== SNCB (Beta-synuclein) in Bos taurus ==

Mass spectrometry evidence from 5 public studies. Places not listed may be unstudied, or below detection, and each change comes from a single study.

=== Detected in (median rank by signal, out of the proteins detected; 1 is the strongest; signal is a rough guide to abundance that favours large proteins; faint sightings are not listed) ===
vitreous humor; rank 120 of 1200 (1 study)
cerebral cortex; rank 170 of 1200 (1 study)
arcuate nucleus; rank 1700 of 4300 (1 study)
testis; rank 3000 of 4400 (1 study)

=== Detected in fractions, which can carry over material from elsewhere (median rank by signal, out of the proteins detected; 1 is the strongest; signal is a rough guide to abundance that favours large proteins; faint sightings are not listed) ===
rod outer segments, membranes; rank 320 of 2900 (1 study)